# Macaca mulatta ATP8A1 Phospholipid-transporting ATPase

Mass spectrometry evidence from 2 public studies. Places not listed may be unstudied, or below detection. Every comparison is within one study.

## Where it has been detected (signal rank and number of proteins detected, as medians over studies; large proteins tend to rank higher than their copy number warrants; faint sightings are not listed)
hippocampus: #620 of 5800 (1 study)
pituitary gland: #800 of 7200 (1 study)
hypothalamus: #1000 of 6100 (1 study)
supramarginal gyrus: #1100 of 6200 (1 study)
frontal pole: #1100 of 6000 (1 study)
superior temporal gyrus: #1200 of 6000 (1 study)
entorhinal cortex: #640 of 1300 (1 study)
lung: #2700 of 6200 (1 study)
adrenal gland: #3400 of 7100 (1 study)
stomach: #4300 of 6600 (1 study)